S-Methylcysteine

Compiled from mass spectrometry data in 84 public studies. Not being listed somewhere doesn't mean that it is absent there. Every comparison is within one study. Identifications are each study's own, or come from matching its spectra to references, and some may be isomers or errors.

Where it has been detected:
- blood plasma (Homo sapiens); 16 studies
- blood serum (Homo sapiens); 6 studies
- blood plasma (Mus musculus); 5 studies
- K562 cells (Homo sapiens); 4 studies
- feces (Homo sapiens); 4 studies
- blood serum (Mus musculus); 4 studies
- skeletal muscle (Bos taurus); 2 studies
- cerebrospinal fluid (Homo sapiens); 2 studies
- urine (Homo sapiens); 2 studies
- lung (Mus musculus); 2 studies
- gastrocnemius muscle (Mus musculus); 2 studies
- kidney (Mus musculus); 2 studies
- cecal contents (Mus musculus); 2 studies
- right ventricle (Rattus norvegicus); 2 studies
- cultured cells (Saccharomyces cerevisiae); 2 studies
- edible part (Allium cepa); 1 study
- edible part (Allium sativum); 1 study
- hypocotyl explant (Brassica napus); 1 study
- MDCK cells (Canis lupus familiaris); 1 study
- mother bulb (Corydalis yanhusuo); 1 study
- son bulb (Corydalis yanhusuo); 1 study
- fruit (Eriobotrya japonica); 1 study
- scalp (Homo sapiens); 1 study
- prostate (Homo sapiens); 1 study
- blood serum (Homo sapiens with Plasmodium falciparum); 1 study
- liver (Homo sapiens); 1 study
- blood platelets (Homo sapiens); 1 study
- esophagus (Homo sapiens); 1 study
- red blood cells (Homo sapiens); 1 study
- MIA PaCa-2 cells (Homo sapiens); 1 study
- IMR-90 cells (Homo sapiens); 1 study
- A-498 cells (Homo sapiens); 1 study
- UMRC-2 cells (Homo sapiens); 1 study
- UMRC-6 cells (Homo sapiens); 1 study
- liver (Macaca fascicularis); 1 study
- hepatic portal vein serum (Macaca fascicularis); 1 study
- kidney cortex (Mus musculus); 1 study
- liver (Mus musculus); 1 study
- blood plasma (Mus musculus with Plasmodium chabaudi); 1 study
- cecum (Mus musculus); 1 study
- hematopoietic stem and progenitor cells (Mus musculus); 1 study
- heart (Mus musculus); 1 study
- intestinal epithelial cells (Mus musculus); 1 study
- spleen B cells (Mus musculus); 1 study
- CD8+ T cells (Mus musculus); 1 study
- colon mucosa (Mus musculus); 1 study
- stomach contents (Mus musculus); 1 study
- proximal small intestine contents (Mus musculus); 1 study
- mid small intestine contents (Mus musculus); 1 study
- distal small intestine contents (Mus musculus); 1 study
- colon contents (Mus musculus); 1 study
- feces (Mus musculus); 1 study
- feces (Mus musculus with Limosilactobacillus reuteri); 1 study
- skeletal muscle (Oryctolagus cuniculus); 1 study
- edible part (Phaseolus vulgaris); 1 study
- fruit (Phoenix dactylifera); 1 study
- hippocampus (Rattus norvegicus); 1 study
- blood plasma (Rattus norvegicus); 1 study
- edible part (Solanum lycopersicum); 1 study
- edible part (Solanum tuberosum); 1 study
- tadpole (Xenopus tropicalis); 1 study
- tail (Xenopus tropicalis); 1 study
- whole tadpole (Xenopus tropicalis); 1 study
- feces (microbial community with Homo sapiens); 1 study

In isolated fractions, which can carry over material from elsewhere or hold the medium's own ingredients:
- culture medium (Mus musculus); 1 study

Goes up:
- blood plasma of healthy omnivorous adult women; 4-day vegetarian diet vs habitual omnivorous diet: 1.6-fold (n=35)
- blood plasma of male C57BL/6 mice; high-fat diet for 10 weeks vs chow diet, both in adult mice: 2.2-fold (n=10)
- met6 knockout Saccharomyces cerevisiae CEN.PK cells; 2 h methionine removal vs 0 h (methionine-supplemented): 2.9-fold (n=3)
- met6 knockout Saccharomyces cerevisiae CEN.PK cells; 4 h methionine removal vs 0 h (methionine-supplemented): 8.3-fold (n=3)
- met6 knockout Saccharomyces cerevisiae CEN.PK cells; 15 h methionine removal vs 0 h (methionine-supplemented): 15-fold (n=3)
- SAM1 SAM2 double-knockout Saccharomyces cerevisiae cells (CEN.PK); 4 h after SAM withdrawal vs 0 h: 3.6-fold (n=3)
- SAM1 SAM2 double-knockout Saccharomyces cerevisiae cells (CEN.PK); 6 h after SAM withdrawal vs 0 h: 5.1-fold (n=3)
- SAM1 SAM2 double-knockout Saccharomyces cerevisiae cells (CEN.PK); 15 h after SAM withdrawal vs 0 h: 6-fold (n=3)
- urine of healthy omnivorous adult women; 4-day vegetarian diet vs habitual omnivorous diet: 1.6-fold (n=35)
- whole stage 41 Xenopus tropicalis tadpoles; human IMPDH2 S160del overexpression vs uninjected: 1.8-fold (n=5)

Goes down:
- human EDTA blood plasma; necrotizing soft-tissue infection vs non-infected controls: 1.7-fold (n=24)
- blood plasma of healthy adults with overweight or obesity; low-dose glucagon infusion 71 h vs before infusion: 2.3-fold (n=11)
- blood plasma of healthy adults with overweight or obesity; high-dose glucagon infusion 71 h vs before infusion: 6.3-fold (n=10)
- blood plasma of healthy adults with overweight or obesity; low-dose glucagon vs placebo, both at 71 h of infusion: 2.4-fold (n=10)
- blood plasma of healthy adults with overweight or obesity; high-dose glucagon vs placebo, both at 71 h of infusion: 6.4-fold (n=10)
- blood plasma of adult patients hospitalized with suspected infection and control participants; melioidosis vs culture-negative suspected infection: 1.5-fold (n=22)
- culture medium conditioned by activated mouse OT-I CD8+ T cells vs cell culture medium without cells, incubated for 48 h; medium after 48 h of activated T cell culture vs blank medium at 48 h: 2.1-fold (n=3)
- stool of people with primary Clostridioides difficile infection; week 2 vs week 1 after diagnosis: 1.6-fold (n=46)
- stool of people with primary Clostridioides difficile infection; week 4 vs week 1 after diagnosis: 1.8-fold (n=36)
- fruit flesh of loquat cultivars; white-fleshed vs orange-fleshed cultivars: 2.3-fold (n=7)
- intestinal epithelial cells from the proximal small intestine of adult Dars2 fl/fl mice; Dars2 knockout vs control, both Dars2 fl/fl mice given tamoxifen: 4.5-fold (n=8)
- cooked pectoralis profundus muscle of Black Angus cattle; pasture-finished vs grain-finished: 2-fold (n=18)